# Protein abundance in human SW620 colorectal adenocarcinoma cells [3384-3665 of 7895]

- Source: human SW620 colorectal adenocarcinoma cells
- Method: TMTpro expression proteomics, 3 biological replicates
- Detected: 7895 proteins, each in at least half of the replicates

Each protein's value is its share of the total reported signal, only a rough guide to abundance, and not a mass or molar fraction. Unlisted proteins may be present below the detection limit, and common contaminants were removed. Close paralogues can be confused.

| symbol | abundance (ppm) |
| --- | --- |
| FBXO22 | 33 |
| IBA57 | 33 |
| DCUN1D5 | 33 |
| PRAG1 | 33 |
| MED23 | 33 |
| GSTZ1 | 33 |
| UBE2S | 33 |
| ZC3H13 | 33 |
| MCAT | 33 |
| PLD3 | 33 |
| GK | 33 |
| UBXN6 | 33 |
| MPHOSPH8 | 33 |
| ZMYM2 | 33 |
| MSTO1 | 33 |
| VMP1 | 33 |
| NEK7 | 33 |
| ATP1B1 | 33 |
| SMARCA2 | 33 |
| COG8 | 33 |
| MAD2L1 | 33 |
| DDX51 | 33 |
| FASTKD2 | 33 |
| NECAP2 | 33 |
| DNPEP | 33 |
| BCL2L1 | 33 |
| GPALPP1 | 33 |
| YEATS4 | 33 |
| GTPBP6 | 33 |
| KEAP1 | 33 |
| MARK2 | 33 |
| EPDR1 | 33 |
| APOOL | 33 |
| LRCH1 | 33 |
| EP300 | 33 |
| COX7A2 | 33 |
| NOPCHAP1 | 33 |
| LSM12 | 33 |
| NDUFC2 | 33 |
| ZCCHC3 | 33 |
| MTIF2 | 33 |
| COMTD1 | 33 |
| AP1S2 | 33 |
| HERC4 | 33 |
| NVL | 32 |
| STK3 | 32 |
| AP3M1 | 32 |
| SEC24A | 32 |
| TOR1A | 32 |
| ABHD12 | 32 |
| PLEKHA5 | 32 |
| ELOA | 32 |
| LEO1 | 32 |
| POLR1G | 32 |
| DICER1 | 32 |
| SMAP1 | 32 |
| RFX7 | 32 |
| OS9 | 32 |
| SMTN | 32 |
| COMMD9 | 32 |
| CNOT7 | 32 |
| SMG1 | 32 |
| SLC43A3 | 32 |
| TTC9C | 32 |
| SPTA1 | 32 |
| ZNF384 | 32 |
| KNL1 | 32 |
| HMMR | 32 |
| CRACR2A | 32 |
| ZNRD2 | 32 |
| WDFY1 | 32 |
| ATPAF1 | 32 |
| MICU2 | 32 |
| VPS25 | 32 |
| NDE1 | 32 |
| TARBP1 | 32 |
| ECE1 | 32 |
| SF3B5 | 32 |
| CCDC186 | 32 |
| SVIL | 32 |
| WASH2P | 32 |
| STARD3NL | 32 |
| TARBP2 | 32 |
| LMAN2L | 32 |
| RASA3 | 32 |
| SFXN3 | 32 |
| BLOC1S3 | 32 |
| IPO8 | 32 |
| TM9SF1 | 32 |
| TIMM23 | 32 |
| TTK | 32 |
| CD47 | 32 |
| TRIM4 | 32 |
| SPG7 | 32 |
| OAS3 | 32 |
| ABHD16A | 32 |
| POLR2G | 32 |
| PAM | 32 |
| CEP131 | 32 |
| RABGEF1 | 32 |
| ZC3HAV1L | 32 |
| DYNLT1 | 32 |
| DDX28 | 32 |
| C8orf33 | 32 |
| PEF1 | 32 |
| TACC2 | 32 |
| EPHX2 | 32 |
| ANKRD27 | 31 |
| KANK1 | 31 |
| RPP38 | 31 |
| MTCH1 | 31 |
| EHMT2 | 31 |
| GPATCH8 | 31 |
| MICAL3 | 31 |
| BET1 | 31 |
| CRIP1 | 31 |
| LSM5 | 31 |
| TSEN54 | 31 |
| ALG5 | 31 |
| HDAC3 | 31 |
| MEAF6 | 31 |
| SDE2 | 31 |
| FUT8 | 31 |
| PTPRA | 31 |
| ACYP2 | 31 |
| WWP2 | 31 |
| ATP6V0A2 | 31 |
| CEP128 | 31 |
| ACP6 | 31 |
| CREG1 | 31 |
| POLR3C | 31 |
| SSH3 | 31 |
| MLH1 | 31 |
| GGA1 | 31 |
| FAM111B | 31 |
| POLR1D | 31 |
| OSGEP | 31 |
| PLGRKT | 31 |
| RAI14 | 31 |
| PPCS | 31 |
| FDX1 | 31 |
| IRF2BPL | 31 |
| ERGIC3 | 31 |
| GFM2 | 31 |
| RAB5A | 31 |
| ACTR5 | 31 |
| EXOSC1 | 31 |
| RAP2C | 31 |
| USP16 | 31 |
| PPP1R13L | 31 |
| RPE | 31 |
| PNISR | 31 |
| STX8 | 31 |
| UFSP2 | 31 |
| KIDINS220 | 31 |
| LPCAT2 | 30 |
| GFER | 30 |
| RMND5A | 30 |
| COG5 | 30 |
| RAP2B | 30 |
| MRPL14 | 30 |
| TRAF5 | 30 |
| DPEP1 | 30 |
| CAMSAP2 | 30 |
| CYB5A | 30 |
| PMF1 | 30 |
| SAR1B | 30 |
| INTS2 | 30 |
| ARL6IP4 | 30 |
| NOA1 | 30 |
| SAP30BP | 30 |
| MRPL57 | 30 |
| APAF1 | 30 |
| GCFC2 | 30 |
| EPPK1 | 30 |
| GTF2H3 | 30 |
| RING1 | 30 |
| LIMD1 | 30 |
| BCAM | 30 |
| ZFC3H1 | 30 |
| PTGR2 | 30 |
| AP3S1 | 30 |
| MRPL52 | 30 |
| KAT8 | 30 |
| CENPH | 30 |
| DCAKD | 30 |
| C1orf198 | 30 |
| TSTD1 | 30 |
| POLR3B | 30 |
| ARHGAP26 | 30 |
| C11orf68 | 30 |
| SLC39A7 | 30 |
| VAV2 | 30 |
| OBI1 | 30 |
| POLR2I | 30 |
| ACTBL2 | 30 |
| VAMP3 | 29 |
| COA6 | 29 |
| GLTP | 29 |
| ARF4 | 29 |
| PDZD8 | 29 |
| SCAMP4 | 29 |
| FLYWCH2 | 29 |
| UBE2E1 | 29 |
| MIB1 | 29 |
| STX12 | 29 |
| VPS52 | 29 |
| TYMS | 29 |
| FAH | 29 |
| ZNF460 | 29 |
| STX7 | 29 |
| PRPF39 | 29 |
| RRAGC | 29 |
| GPAT4 | 29 |
| TMEM230 | 29 |
| INTS10 | 29 |
| ATR | 29 |
| ECD | 29 |
| BPNT2 | 29 |
| PIH1D1 | 29 |
| PSMB8 | 29 |
| KCTD10 | 29 |
| SDF2 | 29 |
| NUCB1 | 29 |
| NKAP | 29 |
| LDLR | 29 |
| GEMIN2 | 29 |
| ENDOD1 | 29 |
| ADAM9 | 29 |
| LYPLAL1 | 29 |
| SHPK | 29 |
| FN3K | 29 |
| ARFGAP3 | 29 |
| CCDC91 | 29 |
| ARIH2 | 29 |
| MAN1A1 | 29 |
| ADGRE5 | 29 |
| NIT1 | 29 |
| FAM76B | 29 |
| HTT | 29 |
| RPS29 | 29 |
| HMGN3 | 29 |
| COPS7B | 29 |
| QPRT | 29 |
| MPDU1 | 29 |
| KATNB1 | 29 |
| SYNE2 | 29 |
| CDK5RAP1 | 29 |
| UNC119B | 29 |
| TRIM65 | 29 |
| PKN2 | 29 |
| CHEK1 | 29 |
| BCL2L13 | 29 |
| COIL | 29 |
| KDSR | 28 |
| INTS14 | 28 |
| RBM19 | 28 |
| EXOC6 | 28 |
| AFG2A | 28 |
| NCAPG2 | 28 |
| CGGBP1 | 28 |
| TRAM1 | 28 |
| FAM91A1 | 28 |
| AAMDC | 28 |
| SORBS1 | 28 |
| SLC12A4 | 28 |
| PPP1R2 | 28 |
| KIN | 28 |
| ATF1 | 28 |
| TBC1D5 | 28 |
| SDCBP | 28 |
| TXNL4A | 28 |
| ARRB2 | 28 |
| MRPS16 | 28 |
| POGZ | 28 |
| DHRS1 | 28 |
| BRK1 | 28 |
| THEM4 | 28 |
| ARID1B | 28 |
| LDAH | 28 |
| PDCD2L | 28 |
| ADPRS | 28 |